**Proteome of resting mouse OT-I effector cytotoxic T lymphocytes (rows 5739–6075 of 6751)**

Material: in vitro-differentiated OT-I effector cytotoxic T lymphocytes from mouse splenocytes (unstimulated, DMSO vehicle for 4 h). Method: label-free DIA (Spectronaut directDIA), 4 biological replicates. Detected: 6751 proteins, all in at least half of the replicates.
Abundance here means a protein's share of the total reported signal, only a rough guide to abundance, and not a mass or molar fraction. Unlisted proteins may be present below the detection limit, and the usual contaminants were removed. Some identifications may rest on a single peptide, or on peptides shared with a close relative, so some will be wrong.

| symbol | description | amount (ppm) | found in |
| --- | --- | --- | --- |
| Nt5e | 5'-nucleotidase | 1.1 | 4/4 |
| Prkx | cAMP-dependent protein kinase catalytic subunit PRKX | 1.1 | 4/4 |
| Cdk5rap2 | CDK5 regulatory subunit-associated protein 2 | 1.1 | 4/4 |
| Slc11a2 | Natural resistance-associated macrophage protein 2 | 1.1 | 4/4 |
| Heatr5a | HEAT repeat-containing protein 5A | 1.1 | 4/4 |
| Tubgcp6 | Gamma-tubulin complex component 6 | 1.1 | 4/4 |
| Haspin | Serine/threonine-protein kinase haspin | 1.1 | 4/4 |
| D3Z3Y1 | Phosphatidylinositol glycan anchor biosynthesis, class G | 1.1 | 4/4 |
| Bscl2 | Seipin | 1.1 | 4/4 |
| Nadsyn1 | Glutamine-dependent NAD(+) synthetase | 1.1 | 4/4 |
| Pigx | GPI alpha-1,4-mannosyltransferase I, stabilizing subunit | 1.1 | 4/4 |
| Rasgrp1 | RAS guanyl-releasing protein 1 | 1.1 | 4/4 |
| Pten | Phosphatidylinositol 3,4,5-trisphosphate 3-phosphatase and dual-specificity protein phosphatase PTEN | 1.1 | 4/4 |
| Med11 | Mediator of RNA polymerase II transcription subunit 11 | 1.1 | 4/4 |
| Slc10a7 | Sodium/bile acid cotransporter 7 | 1.1 | 4/4 |
| Nudt18 | 8-oxo-dGDP phosphatase NUDT18 | 1.1 | 4/4 |
| Znf740 | Zinc finger protein 740 | 1.1 | 4/4 |
| Bicra | BRD4-interacting chromatin-remodeling complex-associated protein | 1.1 | 4/4 |
| Tbc1d20 | TBC1 domain family member 20 | 1.1 | 4/4 |
| Atp11c | Phospholipid-transporting ATPase 11C | 1.1 | 4/4 |
| Hscb | Iron-sulfur cluster co-chaperone protein HscB | 1.1 | 4/4 |
| Abraxas1 | BRCA1-A complex subunit Abraxas 1 | 1.1 | 4/4 |
| Mbtd1 | MBT domain-containing protein 1 | 1.1 | 4/4 |
| Nr4a3 | Nuclear receptor subfamily 4 group A member 3 | 1.1 | 4/4 |
| Nt5dc3 | 5'-nucleotidase domain-containing protein 3 | 1.1 | 4/4 |
| Rab33b | Ras-related protein Rab-33B | 1.1 | 4/4 |
| Znf106 | Zinc finger protein 106 | 1.1 | 4/4 |
| Mea1 | Male-enhanced antigen 1 | 1.1 | 4/4 |
| Ska2 | SKA complex subunit 2 | 1.1 | 4/4 |
| Mfsd6 | Major facilitator superfamily domain-containing protein 6 | 1.1 | 4/4 |
| Unc93b1 | Protein unc-93 homolog B1 | 1.1 | 4/4 |
| Tyk2 | Non-receptor tyrosine-protein kinase TYK2 | 1.1 | 4/4 |
| Unk | RING finger protein unkempt homolog | 1.1 | 4/4 |
| Rnf220 | E3 ubiquitin-protein ligase Rnf220 | 1.1 | 4/4 |
| Tango6 | Transport and Golgi organization protein 6 homolog | 1.1 | 4/4 |
| Ppm1d | Protein phosphatase 1D | 1.1 | 4/4 |
| Nfatc3 | Nuclear factor of activated T-cells, cytoplasmic 3 | 1.1 | 4/4 |
| Churc1 | Protein Churchill | 1.1 | 4/4 |
| Sbno2 | Protein strawberry notch homolog 2 | 1.1 | 4/4 |
| Eif4ebp1 | Eukaryotic translation initiation factor 4E-binding protein 1 | 1.1 | 4/4 |
| Bard1 | BRCA1-associated RING domain protein 1 | 1.1 | 4/4 |
| Znf346 | Zinc finger protein 346 | 1.1 | 4/4 |
| Mzb1 | Marginal zone B- and B1-cell-specific protein | 1.1 | 4/4 |
| Slc39a6 | Zinc transporter ZIP6 | 1.1 | 4/4 |
| Ccnc | Cyclin-C | 1 | 4/4 |
| Stk11 | Serine/threonine-protein kinase STK11 | 1 | 4/4 |
| Pip4p2 | Type 2 phosphatidylinositol 4,5-bisphosphate 4-phosphatase | 1 | 4/4 |
| Jmjd1c | Probable JmjC domain-containing histone demethylation protein 2C | 1 | 4/4 |
| Zmym3 | Zinc finger MYM-type protein 3 | 1 | 4/4 |
| Mtfr2 | Mitochondrial fission regulator 2 | 1 | 4/4 |
| Pgm2l1 | Glucose 1,6-bisphosphate synthase | 1 | 4/4 |
| Ppp1r35 | Protein phosphatase 1 regulatory subunit 35 | 1 | 4/4 |
| Rab32 | Ras-related protein Rab-32 | 1 | 4/4 |
| Aars2 | Alanine--tRNA ligase, mitochondrial | 1 | 4/4 |
| Rprd1a | Regulation of nuclear pre-mRNA domain-containing protein 1A | 1 | 4/4 |
| Spart | Spartin | 1 | 4/4 |
| Tprn | Taperin | 1 | 3/4 |
| Znf687 | Zinc finger protein 687 | 1 | 4/4 |
| Cd72 | B-cell differentiation antigen CD72 | 1 | 4/4 |
| Gpam | Glycerol-3-phosphate acyltransferase 1, mitochondrial | 1 | 4/4 |
| Q8VE95 | UPF0598 protein C8orf82 homolog | 1 | 4/4 |
| Zcchc2 | Zinc finger CCHC domain-containing protein 2 | 1 | 4/4 |
| Gan | Gigaxonin | 1 | 4/4 |
| Kiaa0319l | Dyslexia-associated protein KIAA0319-like protein | 1 | 4/4 |
| Asb3 | Ankyrin repeat and SOCS box protein 3 | 1 | 4/4 |
| Arhgap12 | Rho GTPase-activating protein 12 | 1 | 4/4 |
| Phykpl | 5-phosphohydroxy-L-lysine phospho-lyase | 1 | 4/4 |
| Tfap4 | Activator protein 4 | 1 | 4/4 |
| Arxes1/Arxes2 | Adipocyte-related X-chromosome expressed sequence 1 | 1 | 4/4 |
| Chpf2 | Hexosyltransferase | 1 | 4/4 |
| Tle5 | TLE family member 5 | 1 | 4/4 |
| Mtbp | Mdm2-binding protein | 1 | 4/4 |
| Faap100 | Fanconi anemia core complex-associated protein 100 | 1 | 3/4 |
| Cdkn2d | Cyclin-dependent kinase 4 inhibitor D | 1 | 4/4 |
| Nsd1 | Histone-lysine N-methyltransferase, H3 lysine-36 specific | 1 | 4/4 |
| Hspbap1 | HSPB1-associated protein 1 | 1 | 4/4 |
| Epc2 | Enhancer of polycomb homolog 2 | 1 | 4/4 |
| Esco2 | N-acetyltransferase ESCO2 | 1 | 4/4 |
| Spata13 | Spermatogenesis-associated protein 13 | 1 | 4/4 |
| Rhoq | Rho-related GTP-binding protein RhoQ | 1 | 4/4 |
| Zfp91 | E3 ubiquitin-protein ligase ZFP91 | 0.99 | 4/4 |
| Rint1 | RAD50-interacting protein 1 | 0.99 | 4/4 |
| Tab2 | TGF-beta-activated kinase 1 and MAP3K7-binding protein 2 | 0.99 | 4/4 |
| Gon4l | GON-4-like protein | 0.99 | 4/4 |
| Kifap3 | Kinesin-associated protein 3 | 0.99 | 4/4 |
| Rap2a | Ras-related protein Rap-2a | 0.98 | 4/4 |
| Tsc1 | Hamartin | 0.98 | 4/4 |
| Galm | Galactose mutarotase | 0.98 | 4/4 |
| Q9CR55 | UPF0547 protein C16orf87 homolog | 0.98 | 4/4 |
| Rb1cc1 | RB1-inducible coiled-coil protein 1 | 0.98 | 4/4 |
| Desi2 | Deubiquitinase DESI2 | 0.97 | 4/4 |
| Ddx11 | ATP-dependent DNA helicase DDX11 | 0.97 | 4/4 |
| Znrf2 | E3 ubiquitin-protein ligase ZNRF2 | 0.97 | 4/4 |
| Itprip | Inositol 1,4,5-trisphosphate receptor-interacting protein | 0.97 | 4/4 |
| Nek6 | Serine/threonine-protein kinase Nek6 | 0.97 | 4/4 |
| Aqp9 | Aquaporin-9 | 0.97 | 4/4 |
| B3gat3 | Galactosylgalactosylxylosylprotein 3-beta-glucuronosyltransferase 3 | 0.97 | 4/4 |
| Gpx7 | Glutathione peroxidase 7 | 0.97 | 4/4 |
| Mef2a | Myocyte-specific enhancer factor 2A | 0.97 | 4/4 |
| Sgf29 | SAGA-associated factor 29 | 0.96 | 4/4 |
| Gpr107 | Protein GPR107 | 0.96 | 4/4 |
| Agpat5 | 1-acyl-sn-glycerol-3-phosphate acyltransferase epsilon | 0.96 | 4/4 |
| Jarid2 | Protein Jumonji | 0.96 | 4/4 |
| Mcrs1 | Microspherule protein 1 | 0.96 | 4/4 |
| Map3k20 | Mitogen-activated protein kinase kinase kinase 20 | 0.96 | 4/4 |
| Ap4m1 | AP-4 complex subunit mu-1 | 0.96 | 4/4 |
| Tmem120a | Transmembrane protein 120A | 0.96 | 4/4 |
| Prr14 | Proline-rich protein 14 | 0.96 | 4/4 |
| Rnf149 | E3 ubiquitin-protein ligase RNF149 | 0.96 | 4/4 |
| Fiz1 | Flt3-interacting zinc finger protein 1 | 0.96 | 4/4 |
| Skint2 | Selection and upkeep of intraepithelial T-cells protein 2 | 0.95 | 4/4 |
| Abcb6 | ATP-binding cassette sub-family B member 6 | 0.95 | 4/4 |
| Wdr90 | WD repeat-containing protein 90 | 0.95 | 4/4 |
| Kif3b | Kinesin-like protein KIF3B | 0.95 | 4/4 |
| Crtc3 | CREB-regulated transcription coactivator 3 | 0.95 | 4/4 |
| Syngr1 | Synaptogyrin-1 | 0.95 | 4/4 |
| Mt3 | Metallothionein-3 | 0.95 | 4/4 |
| Chchd7 | Coiled-coil-helix-coiled-coil-helix domain-containing protein 7 | 0.95 | 4/4 |
| Fars2 | Phenylalanine--tRNA ligase, mitochondrial | 0.95 | 4/4 |
| Mib1 | E3 ubiquitin-protein ligase MIB1 | 0.95 | 4/4 |
| D2CKI9 | UL16-binding protein 1 | 0.95 | 4/4 |
| Zfand1 | AN1-type zinc finger protein 1 | 0.94 | 4/4 |
| Entpd4 | Ectonucleoside triphosphate diphosphohydrolase 4 | 0.94 | 4/4 |
| Cenps | Centromere protein S | 0.94 | 4/4 |
| Tdg | G/T mismatch-specific thymine DNA glycosylase | 0.94 | 4/4 |
| Il12rb2 | Interleukin-12 receptor subunit beta-2 | 0.93 | 4/4 |
| Mrm3 | rRNA methyltransferase 3, mitochondrial | 0.93 | 4/4 |
| Gpt2 | Alanine aminotransferase 2 | 0.93 | 4/4 |
| Mrps12 | Small ribosomal subunit protein uS12m | 0.93 | 4/4 |
| Mtif3 | Translation initiation factor IF-3, mitochondrial | 0.93 | 4/4 |
| Gng2 | Guanine nucleotide-binding protein G(I)/G(S)/G(O) subunit gamma-2 | 0.93 | 4/4 |
| Gpat4 | Glycerol-3-phosphate acyltransferase 4 | 0.93 | 4/4 |
| Dcp2 | m7GpppN-mRNA hydrolase | 0.93 | 4/4 |
| Kif1b | Kinesin-like protein KIF1B | 0.93 | 4/4 |
| Matk | Megakaryocyte-associated tyrosine-protein kinase | 0.92 | 4/4 |
| Rpp14 | Ribonuclease P protein subunit p14 | 0.92 | 4/4 |
| Cldnd1 | Claudin domain-containing protein 1 | 0.92 | 4/4 |
| Psmc3ip | Homologous-pairing protein 2 homolog | 0.92 | 4/4 |
| Tmem222 | Transmembrane protein 222 | 0.91 | 4/4 |
| Airim | AFG2-interacting ribosome maturation factor | 0.91 | 4/4 |
| Dnm3 | Dynamin-3 | 0.91 | 4/4 |
| Ikbip | Inhibitor of nuclear factor kappa-B kinase-interacting protein | 0.91 | 4/4 |
| B1AR09 | Myeloid/lymphoid or mixed-lineage leukemia | 0.91 | 4/4 |
| Il7r | Interleukin-7 receptor subunit alpha | 0.91 | 4/4 |
| Lsm10 | U7 snRNA-associated Sm-like protein LSm10 | 0.91 | 4/4 |
| Tnfrsf26 | Tumor necrosis factor receptor superfamily member 26 | 0.91 | 4/4 |
| Ss18 | Protein SSXT | 0.9 | 4/4 |
| Inhca | Inhibitor of carbonic anhydrase | 0.9 | 4/4 |
| Il1a | Interleukin-1 alpha | 0.9 | 4/4 |
| Msl1 | Male-specific lethal 1 homolog | 0.9 | 4/4 |
| Cd226 | CD226 antigen | 0.89 | 4/4 |
| Herc2 | E3 ubiquitin-protein ligase HERC2 | 0.89 | 4/4 |
| Agtrap | Type-1 angiotensin II receptor-associated protein | 0.89 | 4/4 |
| Bub1 | Mitotic checkpoint serine/threonine-protein kinase BUB1 | 0.89 | 4/4 |
| Tti1 | TELO2-interacting protein 1 homolog | 0.89 | 4/4 |
| Slc6a9 | Sodium- and chloride-dependent glycine transporter 1 | 0.89 | 4/4 |
| Slc19a2 | Thiamine transporter 1 | 0.89 | 4/4 |
| Usp12 | Ubiquitin carboxyl-terminal hydrolase 12 | 0.89 | 4/4 |
| Nr2c1 | Nuclear receptor subfamily 2 group C member 1 | 0.88 | 4/4 |
| Herpud1 | Homocysteine-responsive endoplasmic reticulum-resident ubiquitin-like domain member 1 protein | 0.88 | 4/4 |
| Stx11 | Syntaxin-11 | 0.88 | 4/4 |
| Yap1 | Transcriptional coactivator YAP1 | 0.88 | 4/4 |
| Q5XFZ0 | UPF0711 protein C18orf21 homolog | 0.88 | 4/4 |
| B4galnt4 | N-acetyl-beta-glucosaminyl-glycoprotein 4-beta-N-acetylgalactosaminyltransferase 1 | 0.88 | 4/4 |
| Ifih1 | Interferon-induced helicase C domain-containing protein 1 | 0.87 | 4/4 |
| Cfap418 | Cilia- and flagella-associated protein 418 | 0.87 | 4/4 |
| Bckdha | 2-oxoisovalerate dehydrogenase subunit alpha, mitochondrial | 0.87 | 4/4 |
| Gimap3 | GTPase IMAP family member 3 | 0.87 | 4/4 |
| Mpp7 | MAGUK p55 subfamily member 7 | 0.86 | 4/4 |
| Gzmf | Granzyme F | 0.86 | 4/4 |
| Rpap2 | Putative RNA polymerase II subunit B1 CTD phosphatase Rpap2 | 0.86 | 4/4 |
| Runx1 | Runt-related transcription factor 1 | 0.86 | 4/4 |
| Nek3 | Serine/threonine-protein kinase Nek3 | 0.86 | 4/4 |
| Zfp62 | Zinc finger protein 62 | 0.86 | 4/4 |
| Alg12 | Dol-P-Man:Man(7)GlcNAc(2)-PP-Dol alpha-1,6-mannosyltransferase | 0.86 | 4/4 |
| Znf281 | Zinc finger protein 281 | 0.86 | 4/4 |
| Nepro | Nucleolus and neural progenitor protein | 0.86 | 4/4 |
| Hgsnat | Heparan-alpha-glucosaminide N-acetyltransferase | 0.86 | 4/4 |
| Cntrob | Centrobin | 0.86 | 4/4 |
| Prdm2 | PR domain-containing 2, with ZNF domain | 0.86 | 3/4 |
| E0CYQ0 | Potassium channel tetramerisation domain-containing 17 | 0.86 | 3/4 |
| Rbks | Ribokinase | 0.85 | 4/4 |
| Ska1 | SKA complex subunit 1 | 0.85 | 4/4 |
| Gpat3 | Glycerol-3-phosphate acyltransferase 3 | 0.85 | 4/4 |
| Ganc | Neutral alpha-glucosidase C | 0.85 | 4/4 |
| Bloc1s5 | Biogenesis of lysosome-related organelles complex 1 subunit 5 | 0.85 | 4/4 |
| Rce1 | CAAX prenyl protease 2 | 0.85 | 4/4 |
| Prkag2 | 5'-AMP-activated protein kinase subunit gamma-2 | 0.84 | 4/4 |
| Fbln1 | Fibulin-1 | 0.84 | 4/4 |
| Fscn1 | Fascin | 0.84 | 4/4 |
| Mysm1 | Deubiquitinase MYSM1 | 0.84 | 4/4 |
| Micall1 | MICAL-like protein 1 | 0.84 | 4/4 |
| Mon1a | Vacuolar fusion protein MON1 homolog A | 0.84 | 4/4 |
| Gabarap | Gamma-aminobutyric acid receptor-associated protein | 0.84 | 4/4 |
| Med19 | Mediator of RNA polymerase II transcription subunit 19 | 0.84 | 3/4 |
| Mis18bp1 | Mis18-binding protein 1 | 0.84 | 4/4 |
| Fam20b | Glycosaminoglycan xylosylkinase | 0.84 | 4/4 |
| R3hdm4 | R3H domain-containing protein 4 | 0.84 | 4/4 |
| Foxo3 | Forkhead box protein O3 | 0.84 | 4/4 |
| Rbis | Ribosomal biogenesis factor | 0.84 | 4/4 |
| Rufy2 | RUN and FYVE domain-containing protein 2 | 0.83 | 4/4 |
| Bahd1 | Bromo adjacent homology domain-containing 1 protein | 0.83 | 3/4 |
| Tti2 | TELO2-interacting protein 2 | 0.83 | 4/4 |
| Zfp809 | Zinc finger protein 809 | 0.83 | 4/4 |
| Gxylt1 | Glucoside xylosyltransferase 1 | 0.83 | 4/4 |
| Cd99 | CD99 antigen | 0.83 | 4/4 |
| B4galt5 | Beta-1,4-galactosyltransferase 5 | 0.82 | 4/4 |
| Gpr141 | Probable G-protein coupled receptor 141 | 0.82 | 4/4 |
| Anapc11 | Anaphase-promoting complex subunit 11 | 0.82 | 4/4 |
| Wdtc1 | WD and tetratricopeptide repeats protein 1 | 0.82 | 4/4 |
| Stk11ip | Serine/threonine-protein kinase 11-interacting protein | 0.82 | 4/4 |
| Relb | Transcription factor RelB | 0.82 | 4/4 |
| Lin54 | Protein lin-54 homolog | 0.82 | 4/4 |
| Dhrs11 | Dehydrogenase/reductase SDR family member 11 | 0.82 | 4/4 |
| Ublcp1 | Ubiquitin-like domain-containing CTD phosphatase 1 | 0.82 | 4/4 |
| Cacul1 | CDK2-associated and cullin domain-containing protein 1 | 0.82 | 4/4 |
| Dnaaf2 | Protein kintoun | 0.82 | 3/4 |
| Mapkap1 | Target of rapamycin complex 2 subunit MAPKAP1 | 0.81 | 4/4 |
| Chtf8 | Chromosome transmission fidelity protein 8 homolog | 0.81 | 4/4 |
| Esrra | Steroid hormone receptor ERR1 | 0.81 | 4/4 |
| Pik3c2a | Phosphatidylinositol 4-phosphate 3-kinase C2 domain-containing subunit alpha | 0.81 | 4/4 |
| Cabin1 | Calcineurin binding protein 1, isoform CRA_a | 0.81 | 4/4 |
| Med9 | Mediator of RNA polymerase II transcription subunit 9 | 0.81 | 4/4 |
| Rc3h1 | Roquin-1 | 0.81 | 4/4 |
| Ccdc61 | Centrosomal protein CCDC61 | 0.81 | 4/4 |
| Q3TEI4 | Uncharacterized protein C15orf39 homolog | 0.81 | 4/4 |
| Alkbh4 | Alpha-ketoglutarate-dependent dioxygenase alkB homolog 4 | 0.81 | 4/4 |
| Fbxl15 | F-box/LRR-repeat protein 15 | 0.8 | 4/4 |
| Cenpq | Centromere protein Q | 0.8 | 4/4 |
| Rbsn | Rabenosyn-5 | 0.8 | 4/4 |
| Gtf2h3 | General transcription factor IIH subunit 3 | 0.8 | 4/4 |
| Lrrk1 | Leucine-rich repeat serine/threonine-protein kinase 1 | 0.8 | 4/4 |
| Mbnl2 | Muscleblind-like protein 2 | 0.8 | 4/4 |
| P01843 | Ig lambda-1 chain C region | 0.8 | 4/4 |
| Tmem41a | Transmembrane protein 41A | 0.8 | 4/4 |
| Cep131 | Centrosomal protein of 131 kDa | 0.8 | 4/4 |
| Pan2 | PAN2-PAN3 deadenylation complex catalytic subunit Pan2 | 0.8 | 4/4 |
| Dusp12 | Dual specificity protein phosphatase 12 | 0.8 | 4/4 |
| Usp22/Usp27x | Ubiquitin carboxyl-terminal hydrolase 22 | 0.79 | 4/4 |
| Nme3 | Nucleoside diphosphate kinase 3 | 0.79 | 4/4 |
| Klhdc2 | Kelch domain-containing protein 2 | 0.79 | 4/4 |
| Strada | STE20-related kinase adapter protein alpha | 0.79 | 4/4 |
| Prxl2b | Prostamide/prostaglandin F synthase | 0.79 | 4/4 |
| Zbtb11 | Zinc finger and BTB domain-containing protein 11 | 0.79 | 4/4 |
| Cd1d1 | Antigen-presenting glycoprotein CD1d1 | 0.79 | 4/4 |
| Arsa | Arylsulfatase A | 0.79 | 4/4 |
| Serpinb5 | Serpin B5 | 0.78 | 4/4 |
| Amacr | Alpha-methylacyl-CoA racemase | 0.78 | 4/4 |
| Slc35b4 | Nucleotide sugar transporter SLC35B4 | 0.78 | 4/4 |
| Atf7 | Cyclic AMP-dependent transcription factor ATF-7 | 0.78 | 4/4 |
| mt-Nd3 | NADH-ubiquinone oxidoreductase chain 3 | 0.78 | 4/4 |
| P18526 | Ig heavy chain V region 345 | 0.78 | 2/4 |
| Natd1 | Protein NATD1 | 0.78 | 4/4 |
| mt-Co3 | Cytochrome c oxidase subunit 3 | 0.78 | 4/4 |
| Ripor2 | Rho family-interacting cell polarization regulator 2 | 0.78 | 4/4 |
| Skap2 | Src kinase-associated phosphoprotein 2 | 0.77 | 4/4 |
| Sc5d | Lathosterol oxidase | 0.77 | 4/4 |
| Cfb | Complement factor B | 0.77 | 4/4 |
| Eomes | Eomesodermin homolog | 0.77 | 4/4 |
| Dgkh | Diacylglycerol kinase eta | 0.77 | 3/4 |
| Ap4e1 | AP-4 complex subunit epsilon-1 | 0.77 | 4/4 |
| Pbxip1 | Pre-B-cell leukemia transcription factor-interacting protein 1 | 0.77 | 4/4 |
| Krit1 | Krev interaction trapped protein 1 | 0.77 | 4/4 |
| Ccdc85c | Coiled-coil domain-containing protein 85C | 0.77 | 4/4 |
| Slc9a1 | Sodium/hydrogen exchanger 1 | 0.76 | 4/4 |
| Sec22a | Vesicle-trafficking protein SEC22a | 0.76 | 4/4 |
| Il2 | Interleukin-2 | 0.76 | 4/4 |
| Ssbp4 | Single stranded DNA binding protein 4, isoform CRA_b | 0.76 | 4/4 |
| Dhx40 | Probable ATP-dependent RNA helicase DHX40 | 0.75 | 4/4 |
| Tmem19 | Transmembrane protein 19 | 0.75 | 4/4 |
| Cdc42se1 | CDC42 small effector protein 1 | 0.75 | 4/4 |
| Lin37 | Protein lin-37 homolog | 0.75 | 4/4 |
| Fundc1 | FUN14 domain-containing protein 1 | 0.75 | 4/4 |
| Col6a1 | Collagen alpha-1(VI) chain | 0.75 | 4/4 |
| Lpgat1 | Acyl-CoA:lysophosphatidylglycerol acyltransferase 1 | 0.75 | 4/4 |
| Atg12 | Ubiquitin-like protein ATG12 | 0.75 | 4/4 |
| Tmem135 | Transmembrane protein 135 | 0.74 | 4/4 |
| Pign | GPI ethanolamine phosphate transferase 1 | 0.74 | 4/4 |
| Jtb | Protein JTB | 0.74 | 4/4 |
| Dop1b | Protein DOP1B | 0.74 | 4/4 |
| Zfp2/Znf182 | Zinc finger protein ZFP2 | 0.74 | 4/4 |
| Hpdl | 4-hydroxyphenylpyruvate dioxygenase-like protein | 0.74 | 4/4 |
| Hint3 | Adenosine 5'-monophosphoramidase HINT3 | 0.74 | 4/4 |
| Actr6 | Actin-related protein 6 | 0.74 | 4/4 |
| Ly6c2 | Lymphocyte antigen 6C2 | 0.74 | 4/4 |
| Tmed1 | Transmembrane emp24 domain-containing protein 1 | 0.74 | 4/4 |
| Emsy | BRCA2-interacting transcriptional repressor EMSY | 0.73 | 4/4 |
| Pcgf5 | Polycomb group RING finger protein 5 | 0.73 | 4/4 |
| Ormdl1 | ORM1-like protein 1 | 0.73 | 4/4 |
| Twsg1 | Twisted gastrulation protein homolog 1 | 0.73 | 4/4 |
| Pi4kb | Phosphatidylinositol 4-kinase beta | 0.73 | 4/4 |
| Bag4 | BAG family molecular chaperone regulator 4 | 0.73 | 4/4 |
| Lrr1 | Leucine-rich repeat protein 1 | 0.72 | 4/4 |
| Galt | Galactose-1-phosphate uridylyltransferase | 0.72 | 4/4 |
| Pyroxd1 | Pyridine nucleotide-disulfide oxidoreductase domain-containing protein 1 | 0.72 | 4/4 |
| Ccdc59 | Thyroid transcription factor 1-associated protein 26 | 0.72 | 4/4 |
| Ext2 | Exostosin-2 | 0.72 | 4/4 |
| Rfx5 | DNA-binding protein Rfx5 | 0.72 | 4/4 |
| Spns1 | Protein spinster homolog 1 | 0.72 | 4/4 |
| Dusp19 | Dual specificity protein phosphatase 19 | 0.71 | 4/4 |
| Itgb1bp1 | Integrin beta-1-binding protein 1 | 0.71 | 4/4 |
| Dennd1a | DENN domain-containing protein 1A | 0.71 | 4/4 |
| Cdkn2aipnl | CDKN2AIP N-terminal-like protein | 0.71 | 4/4 |
| Mfsd1 | Lysosomal dipeptide transporter MFSD1 | 0.71 | 4/4 |
| Dcp1b | mRNA-decapping enzyme 1B | 0.71 | 4/4 |
| Bclaf3 | BCLAF1 and THRAP3 family member 3 | 0.7 | 3/4 |
| Zfp36l1 | mRNA decay activator protein ZFP36L1 | 0.7 | 4/4 |
| Edem3 | ER degradation-enhancing alpha-mannosidase-like protein 3 | 0.7 | 4/4 |
| Akt1s1 | Proline-rich AKT1 substrate 1 | 0.7 | 4/4 |
| Tor3a | Torsin-3A | 0.7 | 4/4 |
| Btg1 | Protein BTG1 | 0.7 | 4/4 |
| Pnpla2 | Patatin-like phospholipase domain-containing protein 2 | 0.69 | 4/4 |
| Slc25a16 | Solute carrier family 25 member 16 | 0.69 | 4/4 |
| Zdhhc5 | Palmitoyltransferase ZDHHC5 | 0.69 | 4/4 |
| Rbm15b | Putative RNA-binding protein 15B | 0.69 | 4/4 |
| Piwil1 | Piwi-like protein 1 | 0.69 | 4/4 |
| Rdh14 | Retinol dehydrogenase 14 | 0.69 | 4/4 |
| Sema7a | Semaphorin-7A | 0.68 | 4/4 |
| Tspan14 | Tetraspanin-14 | 0.68 | 4/4 |
| Tmem147 | BOS complex subunit TMEM147 | 0.68 | 4/4 |
| Smg5 | Nonsense-mediated mRNA decay factor SMG5 | 0.68 | 4/4 |
| Lmtk2 | Serine/threonine-protein kinase LMTK2 | 0.67 | 4/4 |
| Chst12 | Carbohydrate sulfotransferase 12 | 0.67 | 4/4 |
| Galc | Galactocerebrosidase | 0.67 | 4/4 |
| Daxx | Death domain-associated protein 6 | 0.67 | 4/4 |
| Hdhd3 | Haloacid dehalogenase-like hydrolase domain-containing protein 3 | 0.67 | 4/4 |
| Sytl3 | Synaptotagmin-like protein 3 | 0.67 | 4/4 |
| Optn | Optineurin | 0.67 | 4/4 |
| Ccdc102a | Coiled-coil domain-containing protein 102A | 0.67 | 4/4 |
| Klhl6 | Kelch-like protein 6 | 0.67 | 4/4 |
| St14 | Suppressor of tumorigenicity 14 protein homolog | 0.67 | 4/4 |
| Rab2b | Ras-related protein Rab-2B | 0.67 | 4/4 |
| Recql5 | ATP-dependent DNA helicase Q5 | 0.67 | 4/4 |
| Mettl5 | rRNA N(6)-adenosine-methyltransferase METTL5 | 0.66 | 4/4 |
| Dapp1 | Dual adapter for phosphotyrosine and 3-phosphotyrosine and 3-phosphoinositide | 0.66 | 4/4 |
| Q8BGC1 | UPF0489 protein C5orf22 homolog | 0.66 | 4/4 |
| Slain1 | SLAIN motif-containing protein 1 | 0.66 | 4/4 |